Title: Hic-5 proximity labelling (BioID) in nuclear fractions of mouse skin squamous cell carcinoma cells

Hic-5 (encoded by Tgfb1i1) is a LIM-domain adaptor of the paxillin family that sits at focal adhesions and can also shuttle into the nucleus. The cells come from chemically induced mouse skin squamous cell carcinomas in which focal adhesion kinase (FAK) was deleted and wild-type FAK then re-expressed. Hic-5 was fused to the promiscuous biotin ligase BirA*, which biotinylates proteins close to the bait in living cells. Cells were given biotin, nuclear material was pelleted, and biotinylated proteins were captured on streptavidin beads and compared with captures from cells expressing BirA* alone.

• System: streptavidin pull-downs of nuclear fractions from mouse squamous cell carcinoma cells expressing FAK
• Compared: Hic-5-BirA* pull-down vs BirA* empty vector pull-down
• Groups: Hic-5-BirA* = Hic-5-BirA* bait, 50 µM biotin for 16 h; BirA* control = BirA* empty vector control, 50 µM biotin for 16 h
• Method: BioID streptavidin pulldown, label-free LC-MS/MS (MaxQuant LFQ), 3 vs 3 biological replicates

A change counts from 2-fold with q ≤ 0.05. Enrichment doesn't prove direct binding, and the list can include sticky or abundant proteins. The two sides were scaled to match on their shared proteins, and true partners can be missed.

Of 834 proteins tested, 47 were enriched.

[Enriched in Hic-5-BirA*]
Shroom4 (Protein Shroom4): 1100×; Tns1 (Tensin-1): 610×; Pdlim1 (PDZ and LIM domain protein 1): 28×; Tln1 (Talin-1): 27×; Ahnak (AHNAK nucleoprotein): 25×; Afdn (Afadin): 18×; Nup214 (Nuclear pore complex protein Nup214): 17×; Peak1 (Inactive tyrosine-protein kinase PEAK1): 15×; Lmo7 (LIM domain only 7): 12×; Prrc2c (Protein PRRC2C): 11×; Coro1b (Coronin-1B): 10×; Sntb2 (Beta-2-syntrophin): 9.4×; Jmjd1c (Probable JmjC domain-containing histone demethylation protein 2C): 7.7×; Synpo2 (Synaptopodin-2): 7.3×; Rai14 (Ankycorbin): 6.7×; Scrib (Protein scribble homolog): 5.9×; Cttn (Src substrate cortactin): 4.6×; Septin9 (Septin-9): 4.6×; Tox4 (TOX high mobility group box family member 4): 4.5×.
Rab11fip5 (Rab11 family-interacting protein 5): 4.4×; Ranbp2 (E3 SUMO-protein ligase RanBP2): 4.3×; Tjp1 (Tight junction protein 1): 4.3×; Utrn (Utrophin): 3.4×; Hcfc1 (Host cell factor 1): 2.9×; Ppp1r12a (Protein phosphatase 1 regulatory subunit 12A): 2.7×; Rps21 (Small ribosomal subunit protein eS21): 2.5×; Atxn2l (Ataxin-2-like protein): 2.4×.

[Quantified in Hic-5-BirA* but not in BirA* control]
Tgfb1i1 (Transforming growth factor beta-1-induced transcript 1 protein): 3/3 replicates; Sumo1 (Small ubiquitin-related modifier 1): 3/3 replicates; Ptpn12 (Tyrosine-protein phosphatase non-receptor type 12): 3/3 replicates; Jup (Junction plakoglobin): 3/3 replicates; Sun1 (SUN domain-containing protein 1): 3/3 replicates; Ddx42 (ATP-dependent RNA helicase DDX42): 3/3 replicates; Pcm1 (Pericentriolar material 1 protein): 3/3 replicates; Edc4 (Enhancer of mRNA-decapping protein 4): 3/3 replicates; Pml (Protein PML): 3/3 replicates; Magi1 (Membrane-associated guanylate kinase, WW and PDZ domain-containing protein 1): 3/3 replicates; Wwox (WW domain-containing oxidoreductase): 3/3 replicates; Pard3 (Partitioning defective 3 homolog): 3/3 replicates; Ptk2 (Focal adhesion kinase 1): 3/3 replicates; Arhgef7 (Rho guanine nucleotide exchange factor 7): 3/3 replicates; Ppp1r9b (Neurabin-2): 3/3 replicates; Pola1 (DNA polymerase alpha catalytic subunit): 3/3 replicates; Dtna/Dtnb (Dystrobrevin alpha): 3/3 replicates; Utp4 (U3 small nucleolar RNA-associated protein 4 homolog): 3/3 replicates; Dcaf1 (DDB1- and CUL4-associated factor 1): 3/3 replicates; Erbin (Erbin): 3/3 replicates.

The most enriched proteins are largely focal adhesion and cell junction components, including tensin-1, talin-1, PDLIM1, afadin, ZO-1 (Tjp1) and plakoglobin. Nuclear envelope and pore proteins (Nup214, RanBP2, SUN1) and PML also appear. Labelling happens throughout the cell before lysis, and a crude nuclear pellet can carry cytoskeletal and adhesion material, so enrichment shows proximity to Hic-5 rather than proving nuclear residence.